SLC35B2, Adenosine 3'-phospho 5'-phosphosulfate transporter 1, Homo sapiens [Q8TB61] (entries 1 to 238 of 714)

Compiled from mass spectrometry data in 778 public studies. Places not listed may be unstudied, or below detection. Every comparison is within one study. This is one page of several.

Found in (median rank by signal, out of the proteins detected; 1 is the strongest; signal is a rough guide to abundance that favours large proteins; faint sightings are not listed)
  CaOV3 cells — rank 63 of 5000 (1 study)
  ES-2 cells — rank 230 of 4800 (1 study)
  prostate cancer organoids — rank 430 of 7100 (1 study)
  IGROV1 cells — rank 400 of 5200 (1 study)
  OVSAHO cells — rank 400 of 5000 (1 study)
  NIH:OVCAR-3 cells — rank 480 of 4900 (1 study)
  articular chondrocytes — rank 830 of 7200 (1 study)
  KURAMOCHI cells — rank 700 of 5100 (1 study)
  MDA-MB-435 cells — rank 440 of 2000 (1 study)
  KM12SM cells — rank 820 of 6700 (1 study)
  JHOC-5 cells — rank 860 of 6900 (2 studies, 390 to 1300)
  H441 cells — rank 910 of 7600 (3 studies, 620 to 970)
  DU145 cells — rank 840 of 6200 (2 studies, 710 to 970)
  MFM223 and MDA-MB-231 cells — rank 930 of 6900 (1 study)
  hepatic stellate cells — rank 1000 of 6400 (1 study)
  OMM2.3 cells — rank 730 of 3300 (1 study)
  KM12C cells — rank 1100 of 6800 (1 study)
  NUGC-4 cells — rank 630 of 2300 (1 study)
  SK-MEL-28 cells — rank 1200 of 7000 (2 studies, 900 to 1400)
  Calu-3 cells — rank 1200 of 7400 (2 studies, 1000 to 1500)
  cholangiocytes — rank 1300 of 7500 (1 study)
  VCaP cells — rank 1200 of 6300 (2 studies, 520 to 1900)
  fibroblasts — rank 1200 of 5700 (6 studies, 850 to 4800)
  LX-2 cells — rank 1300 of 7300 (2 studies, 650 to 2000)
  A431 cells — rank 1300 of 6200 (4 studies, 910 to 1600)
  olfactory neuroepithelial cells — rank 900 of 2900 (1 study)
  jejunal enteroids — rank 1400 of 6700 (1 study)
  SW1463 cells — rank 1600 of 8600 (1 study)
  N/TERT-1 keratinocytes — rank 1500 of 6900 (1 study)
  RMG-1 cells — rank 910 of 2500 (1 study)
  patient-derived tumoroids — rank 1500 of 6600 (1 study)
  AC16 cells — rank 1500 of 6500 (2 studies, 1100 to 1800)
  CD4+ CAR-T cells — rank 1300 of 5100 (1 study)
  A2780 cells — rank 1600 of 7300 (3 studies, 440 to 2800)
  MCF7 and T47D cells — rank 1600 of 7400 (1 study)
  HCT-15 cells — rank 1400 of 5400 (1 study)
  MNT-1 cells — rank 1400 of 5800 (2 studies, 1200 to 1700)
  MCF7-TR cells — rank 670 of 1300 (1 study)
  skin tumor — rank 1500 of 6500 (1 study)
  SK-MEL-2 cells — rank 1500 of 6600 (1 study)
  MKN45 cells — rank 940 of 2400 (1 study)
  colon goblet cells — rank 1600 of 6800 (1 study)
  IMR-90 cells — rank 1700 of 7500 (1 study)
  CD8+ CAR-T cells — rank 1500 of 6400 (1 study)
  HBLAK cells — rank 950 of 2400 (1 study)
  proximal tubular epithelial cells — rank 1500 of 6400 (1 study)
  WM239A cells — rank 1600 of 7200 (1 study)
  RERF-LC-KJ cells — rank 1100 of 3300 (1 study)
  Calu-3 cells (Homo sapiens with Severe acute respiratory syndrome coronavirus 2) — rank 1700 of 7400 (4 studies, 1000 to 1900)
  lymphoma cell lines — rank 1900 of 9100 (1 study)
  OE19 cells — rank 1100 of 3200 (1 study)
  differentiated neural progenitor cells — rank 1500 of 5900 (1 study)
  neuroepithelial stem cells — rank 1200 of 3200 (1 study)
  HL-60 cells — rank 1500 of 5700 (3 studies, 1300 to 2400)
  cancer-associated fibroblasts — rank 1700 of 6700 (2 studies, 1300 to 2100)
  WaGa cells (Homo sapiens with Merkel cell polyomavirus) — rank 1300 of 4000 (1 study)
  NCI-H292 cells — rank 1600 of 6000 (1 study)
  iPSC-derived astrocytes — rank 1800 of 6800 (4 studies, 1100 to 3300)
  osteoblasts — rank 1800 of 7100 (1 study)
  BE(2)-C cells — rank 1900 of 7400 (1 study)
  MelJuSo cells — rank 1800 of 6700 (1 study)
  UPMM3 cells — rank 1200 of 3200 (1 study)
  RCC4 cells — rank 1700 of 6300 (1 study)
  cultured cancer cells — rank 2000 of 8300 (1 study)
  sperm — rank 1700 of 6300 (2 studies, 1500 to 2000)
  HFF-1 cells (Homo sapiens with Human betaherpesvirus 5) — rank 1600 of 5100 (1 study)
  1BR3-hTERT cells — rank 1900 of 7400 (1 study)
  intestinal organoid monolayers (Homo sapiens with microbial community) — rank 1800 of 6300 (1 study)
  HepG2 cells — rank 1800 of 6700 (17 studies, middle half 1400 to 2400)
  ARPE-19 cells — rank 1800 of 6600 (2 studies, 1300 to 2400)
  U-87 MG cells — rank 1600 of 5200 (4 studies, 850 to 3200)
  olfactory mucosa — rank 1300 of 3300 (1 study)
  Tig120 fibroblasts — rank 1300 of 3500 (1 study)
  EBC-1 cells — rank 1900 of 7100 (1 study)
  induced hepatocytes — rank 1700 of 5900 (1 study)
  CuFi-5 cells — rank 1400 of 3700 (1 study)
  placenta barrier model — rank 1900 of 7000 (1 study)
  UPMM2 cells — rank 1300 of 3000 (1 study)
  NCI-H660 cells — rank 2200 of 9500 (1 study)
  OPM-2 cells — rank 2100 of 8100 (1 study)
  BJ-5ta cells — rank 1900 of 6400 (1 study)
  tumor pericytes — rank 1700 of 5600 (1 study)
  SW1710 cells — rank 1200 of 2500 (1 study)
  MCF10A cells — rank 1900 of 6800 (6 studies, 950 to 3100)
  exocrine pancreas — rank 1800 of 5800 (2 studies, 1400 to 2100)
  AGS cells — rank 1700 of 5300 (3 studies, 1600 to 2300)
  transplanted colon organoids — rank 1600 of 4700 (1 study)
  U251 cells — rank 1700 of 5400 (3 studies, 1200 to 3700)
  PC-3 cells — rank 1900 of 6400 (9 studies, middle half 1400 to 2700)
  neural stem cells — rank 2200 of 8400 (2 studies, 1700 to 2700)
  MKL-1 cells (Homo sapiens with Merkel cell polyomavirus) — rank 1500 of 3900 (1 study)
  HCC1937 cells — rank 1500 of 4100 (1 study)
  prostate cancer cells — rank 2000 of 7100 (3 studies, 520 to 2100)
  liver endothelial cells — rank 2200 of 8400 (1 study)
  valve interstitial cells — rank 2100 of 7600 (1 study)
  H4 cells — rank 1700 of 5100 (1 study)
  iPSC-derived endothelial cells — rank 2000 of 6700 (1 study)
  LNCaP cells — rank 1900 of 6100 (6 studies, 630 to 3800)
  iPSC-derived midbrain progenitor cells — rank 2000 of 6700 (1 study)
  colon organoids — rank 1800 of 5400 (2 studies, 1700 to 1900)
  RT-112 cells — rank 1200 of 2600 (1 study)
  HEK293A cells — rank 1600 of 4400 (1 study)
  NCI-H2030 cells — rank 1800 of 5600 (2 studies, 1800 to 1900)
  MRC-5 cells — rank 1900 of 5900 (1 study)
  HT-29 cells — rank 2100 of 7500 (5 studies, 710 to 3400)
  MCF-7 cells — rank 1900 of 5600 (24 studies, middle half 1500 to 2800)
  SW480 cells — rank 2100 of 6900 (7 studies, 700 to 3800)
  BT12 cells — rank 1200 of 2400 (1 study)
  Kasumi-1 cells — rank 1700 of 4500 (1 study)
  3D bone model — rank 1500 of 3300 (1 study)
  MRC-5 cells (Homo sapiens with Simian adenovirus Y25 with Severe acute respiratory syndrome coronavirus 2) — rank 1900 of 5900 (1 study)
  neural progenitor cells — rank 2200 of 7300 (3 studies, 2100 to 3300)
  22Rv1 cells — rank 2000 of 6300 (4 studies, 1100 to 2600)
  CD8+ T cells — rank 1400 of 2900 (1 study)
  SK-OV-3 cells — rank 1800 of 4900 (2 studies, 260 to 3300)
  blood outgrowth endothelial cells — rank 2300 of 8300 (1 study)
  Huh7 cells (Homo sapiens with MERS coronavirus) — rank 2100 of 6900 (1 study)
  SNU-423 cells — rank 2100 of 6600 (1 study)
  T47D cells — rank 1800 of 4800 (7 studies, 1000 to 3400)
  keratinocytes — rank 1600 of 3900 (4 studies, 1500 to 1800)
  Huh7 cells — rank 2200 of 7300 (10 studies, middle half 1800 to 2800)
  dermal fibroblasts — rank 1900 of 5300 (8 studies, middle half 1600 to 2300)
  OVCAR-3 cells — rank 2500 of 8700 (2 studies, 1900 to 3000)
  Hep3B2.1-7 cells — rank 2200 of 6600 (1 study)
  OV231 cells — rank 2300 of 7200 (1 study)
  hCMEC/D3 cells — rank 2000 of 5500 (2 studies, 1800 to 2200)
  T24 cells — rank 2400 of 7700 (2 studies, 2200 to 2500)
  MDA-MB-415 cells — rank 1700 of 4000 (1 study)
  liver sinusoidal endothelial cells — rank 2200 of 6800 (1 study)
  diffuse intrinsic pontine glioma cells — rank 1700 of 3800 (1 study)
  colorectal adenoma — rank 1900 of 5200 (2 studies, 1700 to 2200)
  lung endothelial cells — rank 2500 of 8500 (1 study)
  THP-1 macrophages (Homo sapiens with Vaccinia virus) — rank 2300 of 7200 (1 study)
  SCC-25 cells — rank 1500 of 3300 (1 study)
  HT-1080 cells — rank 1900 of 5000 (5 studies, 1100 to 2700)
  Panc-1 cells — rank 2200 of 6600 (5 studies, 1700 to 2600)
  CD4+ T cells — rank 2400 of 7700 (2 studies, 1600 to 3200)
  kidney endothelial cells — rank 2500 of 8500 (1 study)
  K562 cells — rank 2300 of 6900 (14 studies, middle half 2100 to 3700)
  SNU-387 cells — rank 2200 of 6300 (2 studies, 1300 to 3100)
  LS174T cells — rank 2100 of 6000 (1 study)
  TT cells — rank 2500 of 8100 (1 study)
  Ewing sarcoma cells — rank 2400 of 7300 (1 study)
  RD cells — rank 2400 of 7700 (2 studies, 1900 to 3000)
  pancreatic stroma — rank 1200 of 2000 (1 study)
  SUM159PT cells — rank 2100 of 5600 (5 studies, 1300 to 4300)
  HFF-1 cells — rank 2100 of 5400 (3 studies, 1200 to 2500)
  LS1034 cells — rank 2500 of 7900 (1 study)
  aortic endothelial cells — rank 2200 of 6100 (2 studies, 2000 to 2400)
  BT-20 cells — rank 2200 of 6000 (2 studies, 1800 to 2600)
  MOLM-13 cells — rank 2500 of 7600 (2 studies, 1300 to 3600)
  brain endothelial cells — rank 2600 of 8500 (1 study)
  BJ fibroblasts — rank 1400 of 2500 (1 study)
  LP-1 cells — rank 2600 of 8100 (1 study)
  enteroids — rank 2300 of 6300 (1 study)
  liver metastasis — rank 2400 of 7000 (1 study)
  DKFZ-BT66 cells — rank 2200 of 5700 (1 study)
  astrocytes — rank 2000 of 4800 (2 studies, 1900 to 2000)
  RPMI-8226 cells — rank 2300 of 6200 (2 studies, 1800 to 2700)
  pancreas — rank 2300 of 6200 (3 studies, 1500 to 3100)
  glioma stem cells — rank 2700 of 8500 (2 studies, 2200 to 3100)
  QBI-293 cells — rank 2400 of 7000 (1 study)
  SKOV3-IP1 cells — rank 2300 of 6300 (1 study)
  LS180 cells — rank 3000 of 11000 (1 study)
  bronchial epithelial cells — rank 1500 of 2700 (2 studies, 1300 to 1800)
  A549 cells (Homo sapiens with Influenza A virus) — rank 2700 of 8800 (2 studies, 2200 to 3300)
  cardiac endothelial cells — rank 2700 of 8400 (1 study)
  pancreatic cancer cells — rank 2200 of 5900 (2 studies, 2200 to 2300)
  ovarian carcinoma — rank 2000 of 4400 (1 study)
  cervical squamous cell carcinoma cells — rank 2400 of 6300 (1 study)
  colon — rank 2000 of 4400 (3 studies, 860 to 3700)
  HSC-6 cells — rank 1700 of 3200 (1 study)
  Merkel cell carcinoma xenograft tumor (Homo sapiens with Mus musculus) — rank 3100 of 11000 (1 study)
  LM3 cells — rank 2200 of 5300 (1 study)
  MDA-MB-468 cells — rank 2300 of 6200 (4 studies, 2200 to 2400)
  MDA-MB-231 cells — rank 2100 of 4900 (27 studies, middle half 1200 to 2800)
  imBMEP-A cells — rank 1800 of 3500 (1 study)
  Caki-2 cells — rank 1700 of 3300 (1 study)
  SW620 cells — rank 2500 of 6800 (3 studies, 1200 to 3900)
  HSMM-C3 cells — rank 1900 of 4100 (1 study)
  exocrine pancreas parenchyma — rank 1500 of 2500 (1 study)
  LNCaP AI cells — rank 2500 of 6700 (1 study)
  pancreatic islets — rank 2300 of 5800 (2 studies, 1700 to 2900)
  OKF6/TERT1 cells — rank 1900 of 4100 (1 study)
  trophectoderm stem cells — rank 1700 of 3000 (1 study)
  DLD-1 cells — rank 2300 of 5600 (6 studies, 1000 to 4000)
  SaOS-2 cells — rank 2200 of 5400 (2 studies)
  HEL cells — rank 2200 of 5500 (1 study)
  KM12 cells — rank 2300 of 5500 (2 studies, 1900 to 2600)
  LPS141 cells — rank 2500 of 6600 (1 study)
  EA.hy926 cells — rank 2700 of 7900 (2 studies, 2600 to 2900)
  Huh7 cells (Homo sapiens with SARS coronavirus) — rank 2500 of 6500 (1 study)
  Flp-In T-REx 293 cells — rank 2800 of 8300 (1 study)
  testis — rank 2300 of 5700 (1 study)
  bladder cancer cell lines — rank 2100 of 4900 (1 study)
  Hs 578T cells — rank 2300 of 5600 (2 studies, 1400 to 3200)
  H460 cells — rank 2500 of 6500 (1 study)
  glioblastoma stem cells — rank 1500 of 2500 (1 study)
  MEG-01 cells — rank 2600 of 7300 (2 studies, 2300 to 3000)
  differentiated neurons — rank 1800 of 3200 (1 study)
  intracellular in epithelial cells (Pseudomonas aeruginosa with Homo sapiens) — rank 2000 of 4200 (1 study)
  LN-229 cells — rank 1700 of 2900 (1 study)
  U2OS cells — rank 2500 of 6700 (12 studies, middle half 1900 to 2800)
  H1299 cells — rank 2700 of 7500 (2 studies, 1900 to 3500)
  NB1 cells — rank 2800 of 8300 (2 studies, 2000 to 3700)
  astrocytes (Homo sapiens with Severe acute respiratory syndrome coronavirus 2) — rank 2300 of 5600 (1 study)
  HPNE cells — rank 2200 of 4900 (1 study)
  myotubes — rank 2200 of 4800 (1 study)
  granulosa cells — rank 2200 of 5200 (2 studies, 1300 to 3200)
  astrocytes (Homo sapiens with Human immunodeficiency virus 1 with Severe acute respiratory syndrome coronavirus 2) — rank 2400 of 5600 (1 study)
  intrahepatic cholangiocarcinoma cell lines — rank 1600 of 2700 (1 study)
  OMM2.5 cells — rank 1800 of 3400 (1 study)
  Mono-Mac-6 cells — rank 2400 of 6000 (1 study)
  iPSC-derived cardiomyocytes — rank 3300 of 11000 (1 study)
  pancreatic tumor — rank 2900 of 8200 (2 studies, 2200 to 3600)
  THP-1 cells (Homo sapiens with Mycobacterium marinum) — rank 1800 of 3100 (1 study)
  kidney tubular epithelial cells — rank 3100 of 9200 (1 study)
  HFE145 cells — rank 1600 of 2400 (1 study)
  breast tumor — rank 2200 of 4600 (3 studies, 1500 to 2700)
  VM-Cub-1 cells — rank 1600 of 2400 (1 study)
  limbal epithelial stem cells — rank 2100 of 4100 (1 study)
  EGI-1 cells — rank 2500 of 5800 (1 study)
  COR-L24 cells — rank 3000 of 8500 (1 study)
  HUVEC — rank 2800 of 7500 (4 studies, 1100 to 3400)
  HAP1 cells — rank 2800 of 7100 (8 studies, middle half 2400 to 3000)
  A549 cells — rank 2700 of 6700 (22 studies, middle half 2200 to 3900)
  bone marrow mesenchymal stromal cells — rank 2300 of 4800 (2 studies, 1600 to 3000)
  SH-SY5Y cells — rank 2800 of 7500 (11 studies, middle half 1800 to 3400)
  MIA PaCa-2 cells — rank 2600 of 6100 (7 studies, 940 to 3500)
  SNU-C5 cells (Homo sapiens with Escherichia coli) — rank 3100 of 9100 (1 study)
  Mast97 cells — rank 3100 of 8700 (1 study)
  lung adenocarcinoma cells — rank 2800 of 7100 (2 studies, 1500 to 4100)
  MV4-11 cells — rank 2800 of 7000 (4 studies, 1600 to 3400)
  brain microvascular endothelial cells — rank 2300 of 4900 (5 studies, 1900 to 2900)
  amniotic fluid cells — rank 1700 of 2700 (1 study)
  SK-N-BE(2) cells — rank 2700 of 6600 (2 studies, 1900 to 3500)
  A673 cells — rank 2600 of 5900 (2 studies, 2000 to 3100)
  iPSC-derived astrocytes (Homo sapiens with JC polyomavirus) — rank 2900 of 7600 (1 study)